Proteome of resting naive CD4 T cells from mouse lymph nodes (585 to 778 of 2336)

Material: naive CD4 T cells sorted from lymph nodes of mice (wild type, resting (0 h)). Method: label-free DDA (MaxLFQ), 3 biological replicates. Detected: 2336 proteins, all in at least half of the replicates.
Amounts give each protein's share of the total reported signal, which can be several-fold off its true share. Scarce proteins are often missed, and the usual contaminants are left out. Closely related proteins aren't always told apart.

symbol	name	amount (ppm)
Cyfip2	Cytoplasmic FMR1-interacting protein 2	120
Cdipt	CDP-diacylglycerol--inositol 3-phosphatidyltransferase	120
Tubb2a/Tubb2b	Tubulin beta-2A chain	120
U2af1/U2af1l4	Splicing factor U2AF 35 kDa subunit	120
Grb2	Growth factor receptor-bound protein 2	120
Sars1	Serine--tRNA ligase, cytoplasmic	120
Rprd1b	Regulation of nuclear pre-mRNA domain-containing protein 1B	120
Cndp2	Cytosolic non-specific dipeptidase	120
Dnase1	Deoxyribonuclease-1	120
Tra2b	Transformer-2 protein homolog beta	120
Copa	Coatomer subunit alpha	120
Mtap	S-methyl-5'-thioadenosine phosphorylase	120
Slfn1	Schlafen family member 1	120
Stat5b	Signal transducer and activator of transcription 5B	120
Kbtbd11	Kelch repeat and BTB domain-containing protein 11	120
Dnajc8	DnaJ homolog subfamily C member 8	120
Supt16h	FACT complex subunit SPT16	120
Lrpprc	Leucine-rich PPR motif-containing protein, mitochondrial	120
Ranbp1	Ran-specific GTPase-activating protein	120
Pkp1	Plakophilin-1	120
Cast	Calpastatin	120
Sap18	Histone deacetylase complex subunit SAP18	110
Alb	Albumin	110
Sod1	Superoxide dismutase [Cu-Zn]	110
Rpl36	Large ribosomal subunit protein eL36	110
Coro1b	Coronin-1B	110
Vav1	Proto-oncogene vav	110
Cd5	T-cell surface glycoprotein CD5	110
Pml	Protein PML	110
Erap1	Endoplasmic reticulum aminopeptidase 1	110
Gatd3	Glutamine amidotransferase-like class 1 domain-containing protein 3, mitochondrial	110
Psmb10	Proteasome subunit beta type-10	110
Gimap7	GTPase, IMAP family member 7	110
Snrpa1	U2 small nuclear ribonucleoprotein A'	110
Psmb3	Proteasome subunit beta type-3	110
Cbx1	Chromobox protein homolog 1	110
Cacybp	Calcyclin-binding protein	110
Fam107b	Protein FAM107B	110
Sucla2	Succinate--CoA ligase [ADP-forming] subunit beta, mitochondrial	110
Nap1l1	Nucleosome assembly protein 1-like 1	110
Xrn2	5'-3' exoribonuclease 2	110
Sumo1	Small ubiquitin-related modifier 1	110
Anxa7	Annexin A7	110
Rps24	Small ribosomal subunit protein eS24	110
Prkacb	cAMP-dependent protein kinase catalytic subunit beta	110
Etfb	Electron transfer flavoprotein subunit beta	110
Gsr	Glutathione reductase, mitochondrial	110
Uchl3/Uchl4	Ubiquitin carboxyl-terminal hydrolase isozyme L3	110
Fen1	Flap endonuclease 1	110
Ppa1	Inorganic pyrophosphatase	110
Otub1	Ubiquitin thioesterase OTUB1	100
Rab7a	Ras-related protein Rab-7a	100
Tcerg1	Transcription elongation regulator 1	100
Psmc6	26S proteasome regulatory subunit 10B	100
Akr1a1	Aldo-keto reductase family 1 member A1	100
Mecp2	Methyl-CpG-binding protein 2	100
Paics	Bifunctional phosphoribosylaminoimidazole carboxylase/phosphoribosylaminoimidazole succinocarboxamide synthetase	100
Smchd1	Structural maintenance of chromosomes flexible hinge domain-containing protein 1	100
Eif2s1	Eukaryotic translation initiation factor 2 subunit 1	100
Fnbp1	Formin-binding protein 1	100
Psmc5	26S proteasome regulatory subunit 8	100
Phpt1	14 kDa phosphohistidine phosphatase	100
Mapre1	Microtubule-associated protein RP/EB family member 1	100
Sh3bp1	SH3 domain-binding protein 1	100
Smu1	WD40 repeat-containing protein SMU1	100
Pdhb	Pyruvate dehydrogenase E1 component subunit beta, mitochondrial	100
Rangap1	Ran GTPase-activating protein 1	100
Ptges3	Prostaglandin E synthase 3	100
S100a13	Protein S100-A13	100
Gtpbp4	GTP-binding protein 4	100
Vdac3	Non-selective voltage-gated ion channel VDAC3	100
Pygb	Glycogen phosphorylase, brain form	100
Stk26	Serine/threonine-protein kinase 26	100
Nsfl1c	NSFL1 cofactor p47	100
Suclg2	Succinate--CoA ligase [GDP-forming] subunit beta, mitochondrial	99
Gpx1	Glutathione peroxidase 1	99
Psmb4	Proteasome subunit beta type-4	99
Ilf2	Interleukin enhancer-binding factor 2	99
Prkar1a	cAMP-dependent protein kinase type I-alpha regulatory subunit	99
Pdcd11	Protein RRP5 homolog	98
Fh	Fumarate hydratase, mitochondrial	98
Cmas	N-acylneuraminate cytidylyltransferase	98
Igtp	Immunity-related GTPase family M protein 3	98
Srrm2	Serine/arginine repetitive matrix protein 2	97
Parp1	Poly [ADP-ribose] polymerase 1	97
Pfas	Phosphoribosylformylglycinamidine synthase	97
Tpm4	Tropomyosin alpha-4 chain	96
Hars1	Histidine--tRNA ligase, cytoplasmic	95
Gar1	H/ACA ribonucleoprotein complex subunit 1	95
Lsm4	U6 snRNA-associated Sm-like protein LSm4	95
Psmc3	26S proteasome regulatory subunit 6A	94
Etfa	Electron transfer flavoprotein subunit alpha, mitochondrial	94
Aifm1	Apoptosis-inducing factor 1, mitochondrial	94
Glod4	Glyoxalase domain-containing protein 4	94
Glyr1	Cytokine-like nuclear factor N-PAC	93
Ube2i	SUMO-conjugating enzyme UBC9	93
Eif3e	Eukaryotic translation initiation factor 3 subunit E	93
Vrk1	Serine/threonine-protein kinase VRK1	93
Fkbp3	Peptidyl-prolyl cis-trans isomerase FKBP3	92
Acadvl	Very long-chain specific acyl-CoA dehydrogenase, mitochondrial	92
Dock8	Dedicator of cytokinesis protein 8	92
Erlin2/Erlin1	Erlin-2	92
Atp5me	ATP synthase F(0) complex subunit e, mitochondrial	92
Rpa1	Replication protein A 70 kDa DNA-binding subunit	92
Dgka	Diacylglycerol kinase alpha	91
Hsd17b10	3-hydroxyacyl-CoA dehydrogenase type-2	91
Plaa	Phospholipase A-2-activating protein	91
Safb	Scaffold attachment factor B1	91
Cd247	T-cell surface glycoprotein CD3 zeta chain	91
Elob	Elongin-B	91
Pfkp	ATP-dependent 6-phosphofructokinase, platelet type	90
Nup93	Nuclear pore complex protein Nup93	90
Ssrp1	FACT complex subunit SSRP1	90
Eloc	Elongin-C	89
Snrpa	U1 small nuclear ribonucleoprotein A	89
Acadl	Long-chain specific acyl-CoA dehydrogenase, mitochondrial	89
Xpo7	Exportin-7	89
Ogdh	2-oxoglutarate dehydrogenase complex component E1	89
Prpf40a	Pre-mRNA-processing factor 40 homolog A	89
Tomm34	Mitochondrial import receptor subunit TOM34	88
Tpp2	Tripeptidyl-peptidase 2	88
Ahsa1	Activator of 90 kDa heat shock protein ATPase homolog 1	88
Pdcd10	Programmed cell death protein 10	88
Etf1	Eukaryotic peptide chain release factor subunit 1	88
Crlf3	Cytokine receptor-like factor 3	87
Ak2	Adenylate kinase 2, mitochondrial	87
Arcn1	Coatomer subunit delta	87
Nudc	Nuclear migration protein nudC	86
Tmod3	Tropomodulin-3	86
Atp5mf	ATP synthase F(0) complex subunit f, mitochondrial	86
Mtpn	Myotrophin	86
Bin1	Myc box-dependent-interacting protein 1	86
Mat2a	S-adenosylmethionine synthase isoform type-2	85
Csrp1	Cysteine and glycine-rich protein 1	85
Slc25a11	Mitochondrial 2-oxoglutarate/malate carrier protein	85
Ylpm1	YLP motif-containing protein 1	85
Aldh9a1	4-trimethylaminobutyraldehyde dehydrogenase	84
Dazap1	DAZ-associated protein 1	84
Rps15	Small ribosomal subunit protein uS19	84
Baz1b	Tyrosine-protein kinase BAZ1B	84
Top1	DNA topoisomerase 1	84
Eif1ax	Eukaryotic translation initiation factor 1A, X-chromosomal	83
Eif3d	Eukaryotic translation initiation factor 3 subunit D	83
Psmd1	26S proteasome non-ATPase regulatory subunit 1	83
Actl6a	Actin-like protein 6A	83
Ctcf	Transcriptional repressor CTCF	83
Puf60	Poly(U)-binding-splicing factor PUF60	83
Tor1aip1	Torsin-1A-interacting protein 1	83
Ctsd	Cathepsin D	82
Chchd3	MICOS complex subunit Mic19	82
Tsn	Translin	82
Psmc4	26S proteasome regulatory subunit 6B	81
Adsl	Adenylosuccinate lyase	81
Gbp2	Guanylate-binding protein 2	81
Dlst	Dihydrolipoyllysine-residue succinyltransferase component of 2-oxoglutarate dehydrogenase complex, mitochondrial	80
Capns1	Calpain small subunit 1	80
Pdha1	Pyruvate dehydrogenase E1 component subunit alpha, somatic form, mitochondrial	80
Cpsf6	Cleavage and polyadenylation specificity factor subunit 6	80
Rasal3	RAS protein activator like-3	80
G3bp1	Ras GTPase-activating protein-binding protein 1	79
Tnpo1	Transportin-1	79
Lmna	Prelamin-A/C	79
Cat	Catalase	79
Casp8	Caspase-8	78
Eif3h	Eukaryotic translation initiation factor 3 subunit H	78
Creb1/Crem	Cyclic AMP-responsive element-binding protein 1	78
Eif3b	Eukaryotic translation initiation factor 3 subunit B	78
Nsun2	RNA cytosine C(5)-methyltransferase NSUN2	78
Nudt21	Cleavage and polyadenylation specificity factor subunit 5	78
Npepps	Puromycin-sensitive aminopeptidase	77
Psmd6	26S proteasome non-ATPase regulatory subunit 6	77
Rpl21	Large ribosomal subunit protein eL21	77
Eif5	Eukaryotic translation initiation factor 5	77
Snrpc	U1 small nuclear ribonucleoprotein C	77
Eif4b	Eukaryotic translation initiation factor 4B	76
Cbx5	Chromobox protein homolog 5	76
Gart	Trifunctional purine biosynthetic protein adenosine-3	76
Snrpb/Snrpn	Small nuclear ribonucleoprotein-associated protein B	76
Ccar1	Cell division cycle and apoptosis regulator protein 1	76
Smarca4	SWI/SNF-related matrix-associated actin-dependent regulator of chromatin subfamily A member 4	75
Rbm39	RNA-binding protein 39	75
Rab14	Ras-related protein Rab-14	75
Hnrnpdl	Heterogeneous nuclear ribonucleoprotein D-like	75
Caprin1	Caprin-1	75
Pcna	Proliferating cell nuclear antigen	74
Bzw2	eIF5-mimic protein 1	74
Nhp2	H/ACA ribonucleoprotein complex subunit 2	74
Ankrd44	Serine/threonine-protein phosphatase 6 regulatory ankyrin repeat subunit B	74
Rpl37a	Large ribosomal subunit protein eL43	74
Ndufs3	NADH dehydrogenase [ubiquinone] iron-sulfur protein 3, mitochondrial	74
Polr2a	DNA-directed RNA polymerase II subunit RPB1	73
Cdc5l	Cell division cycle 5-like protein	73
Spcs1	Signal peptidase complex subunit 1	73
Rps6ka3	Ribosomal protein S6 kinase alpha-3	73